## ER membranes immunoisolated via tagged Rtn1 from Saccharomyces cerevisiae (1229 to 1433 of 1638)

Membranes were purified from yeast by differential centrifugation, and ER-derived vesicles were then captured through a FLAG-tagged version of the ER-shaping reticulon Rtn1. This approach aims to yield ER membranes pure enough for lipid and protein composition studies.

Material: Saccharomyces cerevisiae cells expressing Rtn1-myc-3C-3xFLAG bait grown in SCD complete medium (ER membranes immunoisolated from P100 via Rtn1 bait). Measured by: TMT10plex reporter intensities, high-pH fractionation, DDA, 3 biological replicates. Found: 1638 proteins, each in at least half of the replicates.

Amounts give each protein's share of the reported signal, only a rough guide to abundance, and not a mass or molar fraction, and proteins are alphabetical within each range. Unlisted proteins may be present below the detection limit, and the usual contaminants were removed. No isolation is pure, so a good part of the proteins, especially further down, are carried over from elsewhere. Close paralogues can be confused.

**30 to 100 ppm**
AAT1 (Aspartate aminotransferase, mitochondrial): annotated in: mitochondrion; AGC1 (Mitochondrial aspartate-glutamate transporter AGC1): annotated in: mitochondrion; AIM18 (Altered inheritance of mitochondria protein 18, mitochondrial): annotated in: mitochondrion; AIM19 (Altered inheritance of mitochondria protein 19, mitochondrial): annotated in: mitochondrion; AIM25 (Altered inheritance rate of mitochondria protein 25): annotated in: mitochondrion; AIM36 (Altered inheritance of mitochondria protein 36, mitochondrial): annotated in: mitochondrion; ALK1 (Serine/threonine-protein kinase Haspin homolog ALK1); ALT2 (Inactive alanine aminotransferase): annotated in: cytoplasm and nucleus; ANT1 (Peroxisomal adenine nucleotide transporter 1): annotated in: peroxisome; ANY1 (Scramblase ANY1): annotated in: Golgi and late endosome membrane; APM4 (AP-2 complex subunit mu): annotated in: membrane and clathrin-coated pit.
AQR1 (Probable transporter AQR1): annotated in: membrane; ARL1 (ADP-ribosylation factor-like protein 1): annotated in: Golgi; AST2 (Protein AST2); ATG11 (Autophagy-related protein 11): annotated in: preautophagosomal structure membrane and vacuole; ATG2 (Autophagy-related protein 2): annotated in: preautophagosomal structure membrane and endoplasmic reticulum; ATG9 (Autophagy-related protein 9): annotated in: preautophagosomal structure membrane and cytoplasmic vesicle membrane; ATP23 (Mitochondrial inner membrane protease ATP23): annotated in: mitochondrion; ATX2 (Metal homeostasis factor ATX2): annotated in: Golgi; AXL2 (Axial budding pattern protein 2): annotated in: cell membrane; BCD1 (Box C/D snoRNA protein 1): annotated in: nucleus; BSD2 (Metal homeostatis protein BSD2): annotated in: endoplasmic reticulum and vacuole.
CAF120 (CCR4-NOT transcriptional complex subunit CAF120): annotated in: cytoplasm and nucleus; CAF130 (Protein CAF130): annotated in: cytoplasm and nucleus; CAF4 (CCR4-associated factor 4): annotated in: mitochondrion; CAF40 (Protein CAF40): annotated in: cytoplasm and nucleus; CCC2 (Copper-transporting ATPase): annotated in: Golgi; CDC15 (Cell division control protein 15): annotated in: cytoplasm and cytoskeleton; COG5 (Conserved oligomeric Golgi complex subunit 5): annotated in: Golgi; COQ3 (Ubiquinone biosynthesis O-methyltransferase, mitochondrial): annotated in: mitochondrion; COX14 (Cytochrome c oxidase assembly protein COX14): annotated in: mitochondrion; COX4 (Cytochrome c oxidase subunit 4, mitochondrial): annotated in: mitochondrion; CSA1 (CDC5 pindle pole body anchor protein 1): annotated in: nucleus and cytoplasm.
CTF18 (Chromosome transmission fidelity protein 18): annotated in: nucleus; CTO1 (Cold tolerance protein 1); CUE3 (RQC trigger complex subunit CUE3): annotated in: cytoplasm; CWC24 (Pre-mRNA-splicing factor CWC24): annotated in: nucleus; CYC2 (Cytochrome c mitochondrial import factor CYC2): annotated in: mitochondrion; CYC3 (Holocytochrome-c synthase): annotated in: mitochondrion; DAP1 (Damage response protein 1); DBF20 (Serine/threonine-protein kinase DBF20); DBP8 (ATP-dependent RNA helicase DBP8): annotated in: nucleus and nucleolus; DGK1 (CTP-dependent diacylglycerol kinase 1): annotated in: endoplasmic reticulum and nucleus; EAR1 (Protein EAR1): annotated in: endosome membrane and vacuole.
ECM2 (Pre-mRNA-splicing factor SLT11): annotated in: nucleus; ECM25 (Protein ECM25): annotated in: cytoplasm; EMP46 (Protein EMP46): annotated in: Golgi and endoplasmic reticulum; ERV2 (FAD-linked sulfhydryl oxidase ERV2): annotated in: endoplasmic reticulum; FAF1 (Protein FAF1): annotated in: nucleus and nucleolus; FCY2 (Purine-cytosine permease FCY2): annotated in: membrane; FET4 (Low-affinity Fe(2+) transport protein): annotated in: membrane; FEX1 (Fluoride export protein 1): annotated in: cell membrane; FIR1 (Factor interacting with REF2): annotated in: bud neck; FMP32 (Protein FMP32, mitochondrial): annotated in: mitochondrion and membrane; FMP45 (SUR7 family protein FMP45): annotated in: cell membrane.
FMP46 (Putative redox protein FMP46, mitochondrial): annotated in: mitochondrion; FRE6 (Ferric reductase transmembrane component 6): annotated in: vacuole; FTH1 (Iron transporter FTH1): annotated in: vacuole; GEP4 (Phosphatidylglycerophosphatase GEP4, mitochondrial): annotated in: mitochondrion; GIC2 (GTPase-interacting component 2): annotated in: bud neck and bud tip; GIS4 (Protein GIS4): annotated in: cytoplasm; GLE1 (mRNA export factor GLE1): annotated in: nucleus and nuclear pore complex; GMH1 (Protein GMH1): annotated in: Golgi and endoplasmic reticulum; GPB2 (Guanine nucleotide-binding protein subunit beta 2): annotated in: cytoplasm and mitochondrion; GPI11 (Glycosylphosphatidylinositol anchor biosynthesis protein 11): annotated in: endoplasmic reticulum; GRR1 (SCF E3 ubiquitin ligase complex F-box protein GRR1): annotated in: membrane.
GTR1 (GTP-binding protein GTR1): annotated in: vacuole; GYP1 (GTPase-activating protein GYP1): annotated in: Golgi; HAP1 (Heme-responsive zinc finger transcription factor HAP1): annotated in: nucleus; HEM25 (Mitochondrial glycine transporter): annotated in: mitochondrion; HSE1 (Class E vacuolar protein-sorting machinery protein HSE1): annotated in: endosome membrane; HXT2 (High-affinity glucose transporter HXT2): annotated in: membrane; HXT3 (Low-affinity glucose transporter HXT3): annotated in: membrane; IMP3 (U3 small nucleolar ribonucleoprotein protein IMP3): annotated in: nucleus and nucleolus; INP51 (Phosphatidylinositol 4,5-bisphosphate 5-phosphatase INP51): annotated in: cytoplasm and cytoskeleton; IPT1 (Inositolphosphotransferase 1): annotated in: Golgi; IQG1 (Ras GTPase-activating-like protein IQG1): annotated in: bud neck.
ISA1 (Iron-sulfur assembly protein 1): annotated in: mitochondrion; IVY1 (Protein IVY1): annotated in: vacuole; JIP4 (Uncharacterized protein JIP4); JNM1 (Nuclear migration protein JNM1): annotated in: cytoplasm and cytoskeleton; JSN1 (Protein JSN1); KAR1 (Cell division control protein KAR1): annotated in: cytoplasm and cytoskeleton; KAR3 (Kinesin-like protein KAR3): annotated in: cytoplasm and cytoskeleton; KCC4 (Probable serine/threonine-protein kinase KCC4): annotated in: bud neck; KCH1 (Low affinity K(+) transporter 1): annotated in: vacuole and cell membrane; KEI1 (Inositol phosphorylceramide synthase regulatory subunit KEI1): annotated in: Golgi; KIP1 (Kinesin-like protein KIP1): annotated in: cytoplasm and cytoskeleton.
KTD1 (Protein-toxin resistance protein KTD1): annotated in: vacuole and Golgi; LEU3 (Regulatory protein LEU3): annotated in: nucleus; LRS4 (Monopolin complex subunit LRS4): annotated in: nucleus and nucleolus; LSB6 (Phosphatidylinositol 4-kinase LSB6): annotated in: cell membrane and vacuole; MAD2 (Mitotic spindle checkpoint component MAD2): annotated in: nucleus; MCH4 (Probable transporter MCH4): annotated in: membrane; MDJ2 (Mitochondrial DnaJ homolog 2): annotated in: mitochondrion; MDV1 (Mitochondrial division protein 1): annotated in: mitochondrion; MEC1 (Serine/threonine-protein kinase MEC1): annotated in: nucleus; MGR3 (Mitochondrial inner membrane i-AAA protease supercomplex subunit MGR3): annotated in: mitochondrion; MID2 (Cell wall integrity sensor MID2): annotated in: cell membrane.
MIM1 (Mitochondrial import protein 1): annotated in: mitochondrion; MLF3 (Protein MLF3): annotated in: cytoplasm; MMS1 (E3 ubiquitin-protein ligase linker protein MMS1): annotated in: nucleus; MMT2 (Mitochondrial metal transporter 2): annotated in: mitochondrion; MNT2 (Alpha-1,3-mannosyltransferase MNT2): annotated in: Golgi; MPM1 (Mitochondrial peculiar membrane protein 1): annotated in: mitochondrion; MRX12 (MIOREX complex component 12): annotated in: mitochondrion; MRX9 (MIOREX complex component 9): annotated in: mitochondrion; MSB3 (GTPase-activating protein GYP3): annotated in: cytoplasm and bud; MSH1 (DNA mismatch repair protein MSH1, mitochondrial): annotated in: mitochondrion; MTC2 (Maintenance of telomere capping protein 2).
MTC5 (Maintenance of telomere capping protein 5): annotated in: vacuole; NAR1 (Cytosolic Fe-S cluster assembly factor NAR1): annotated in: cytoplasm and nucleus; NBP1 (NAP1-binding protein); NOC4 (Nucleolar complex protein 4): annotated in: nucleus and nucleolus; NTH2 (Probable trehalase); NUP120 (Nucleoporin NUP120): annotated in: nucleus and nuclear pore complex; ORC3 (Origin recognition complex subunit 3): annotated in: nucleus; ORC6 (Origin recognition complex subunit 6): annotated in: nucleus; ORT1 (Mitochondrial ornithine transporter 1): annotated in: mitochondrion; PCP1 (Rhomboid protein 1, mitochondrial): annotated in: mitochondrion; PET8 (Putative mitochondrial carrier protein PET8): annotated in: mitochondrion.
PEX17 (Peroxisomal membrane protein PEX17): annotated in: peroxisome; PEX5 (Peroxisomal targeting signal receptor): annotated in: cytoplasm and cytosol; PEX8 (Peroxisomal biogenesis factor 8): annotated in: peroxisome; PIB2 (Glutamine sensor PIB2): annotated in: vacuole; PIN2 ([PSI+] induction protein 2): annotated in: membrane; PKH2 (Serine/threonine-protein kinase PKH2): annotated in: nucleus and cytoplasm; PMA2 (Plasma membrane ATPase 2): annotated in: cell membrane; PPZ1 (Serine/threonine-protein phosphatase PP-Z1); PPZ2 (Serine/threonine-protein phosphatase PP-Z2); PUF2 (mRNA-binding protein PUF2): annotated in: cytoplasm; QDR2 (Quinidine resistance protein 2): annotated in: cell membrane.
RFC5 (Replication factor C subunit 5): annotated in: nucleus; RGA1 (Rho-type GTPase-activating protein 1); RHO4 (GTP-binding protein RHO4): annotated in: cell membrane; RIC1 (Guanine nucleotide exchange factor subunit RIC1): annotated in: Golgi; SAM35 (Sorting assembly machinery 35 kDa subunit): annotated in: mitochondrion; SAT4 (Serine/threonine-protein kinase HAL4/SAT4); SAY1 (Steryl acetyl hydrolase 1): annotated in: endoplasmic reticulum; SCD5 (Protein SCD5): annotated in: membrane; SCO1 (Protein SCO1, mitochondrial): annotated in: mitochondrion; SDH4 (Succinate dehydrogenase [ubiquinone] cytochrome b small subunit, mitochondrial): annotated in: mitochondrion; SDH8 (Succinate dehydrogenase assembly factor 4, mitochondrial): annotated in: mitochondrion.
SDS24 (Protein SDS24): annotated in: cytoplasm; SEN34 (tRNA-splicing endonuclease subunit SEN34): annotated in: nucleus and endomembrane system; SLI15 (Inner centromere protein SLI15): annotated in: nucleus and cytoplasm; SLM2 (Phosphatidylinositol 4,5-bisphosphate-binding protein SLM2): annotated in: cell membrane; SOG2 (Leucine-rich repeat-containing protein SOG2): annotated in: cytoplasm; SPC105 (Outer kinetochore KNL1 complex subunit SPC105): annotated in: nucleus and chromosome; SPP381 (Pre-mRNA-splicing factor SPP381): annotated in: nucleus; SPP41 (Protein SPP41): annotated in: nucleus; SRS2 (ATP-dependent DNA helicase SRS2): annotated in: nucleus; SRY1 (L-threo-3-hydroxyaspartate ammonia-lyase); STB2 (Protein STB2).
STE5 (Protein STE5): annotated in: cytoplasm; STE7 (Serine/threonine-protein kinase STE7); SUL2 (Sulfate permease 2): annotated in: membrane; SYT1 (Arf guanine nucleotide exchange factor SYT1): annotated in: cytoplasm; TDA7 (Topoisomerase I damage affected protein 7): annotated in: vacuole; TFC1 (Transcription factor tau 95 kDa subunit): annotated in: nucleus; TFC3 (Transcription factor tau 138 kDa subunit): annotated in: nucleus and mitochondrion; TIM11 (ATP synthase subunit e, mitochondrial): annotated in: mitochondrion; TIM18 (Mitochondrial import inner membrane translocase subunit TIM18): annotated in: mitochondrion; TIM22 (Mitochondrial import inner membrane translocase subunit TIM22): annotated in: mitochondrion; TOF1 (Topoisomerase 1-associated factor 1): annotated in: nucleus.
TOF2 (Topoisomerase 1-associated factor 2): annotated in: nucleus; TRS23 (Trafficking protein particle complex subunit 23): annotated in: Golgi and endoplasmic reticulum; TYR1 (Prephenate dehydrogenase [NADP(+)]); UBP7 (Ubiquitin carboxyl-terminal hydrolase 7): annotated in: cytoplasm; UFD4 (Ubiquitin fusion degradation protein 4); UGO1 (Mitochondrial fusion and transport protein UGO1): annotated in: mitochondrion; VAC7 (Vacuolar segregation protein 7): annotated in: vacuole; VAM3 (Syntaxin VAM3): annotated in: vacuole; VAM6 (Vacuolar morphogenesis protein 6): annotated in: vacuole; VCX1 (Vacuolar calcium ion transporter): annotated in: vacuole; VIR1 (Protein virilizer): annotated in: cytoplasm and nucleus.
VPS8 (Vacuolar protein sorting-associated protein 8): annotated in: Golgi; VTC1 (Vacuolar transporter chaperone complex subunit 1): annotated in: vacuole and cytoplasm; YBR197C (Uncharacterized protein YBR197C); YBR220C (Uncharacterized membrane protein YBR220C): annotated in: membrane; YCG1 (Condensin complex subunit 3): annotated in: nucleus and cytoplasm; YDL180W (Uncharacterized membrane protein YDL180W): annotated in: vacuole; YDR222W (SVF1-like protein YDR222W): annotated in: cytoplasm; YDR248C (Probable gluconokinase): annotated in: cytoplasm; YEH1 (Sterol esterase 1): annotated in: lipid droplet and membrane; YFH7 (ATP-dependent kinase YFH7); YFR018C (Uncharacterized protein YFR018C).
YIL067C (Uncharacterized protein YIL067C): annotated in: vacuole; YIL077C (PUP1 protein homolog): annotated in: mitochondrion; YJR124C (Uncharacterized membrane protein YJR124C): annotated in: membrane; YLR036C (Uncharacterized protein YLR036C): annotated in: membrane; YLR173W (Putative uncharacterized protein YLR173W): annotated in: membrane; YML018C (Uncharacterized vacuolar membrane protein YML018C): annotated in: vacuole; YMR253C (Uncharacterized membrane protein YMR253C): annotated in: membrane; YNL058C (Vacuolar membrane protein YNL058C): annotated in: vacuole; YNL194C (Uncharacterized plasma membrane protein YNL194C): annotated in: cell membrane; YNL234W (Uncharacterized globin-like protein YNL234W); YNR040W (Uncharacterized protein YNR040W).
YNR048W (Phospholipid-transporting ATPase accessory subunit CRF1): annotated in: Golgi; YOL075C (Uncharacterized ABC transporter ATP-binding protein/permease YOL075C): annotated in: membrane; YOR020W-A (Uncharacterized protein YOR020W-A): annotated in: mitochondrion; YPR003C (Putative sulfate transporter YPR003C): annotated in: endoplasmic reticulum; YPR084W (Uncharacterized protein YPR084W); YSC84 (Protein YSC84): annotated in: cytoplasm and cytoskeleton; ZDS1 (Protein ZDS1): annotated in: cytoplasm.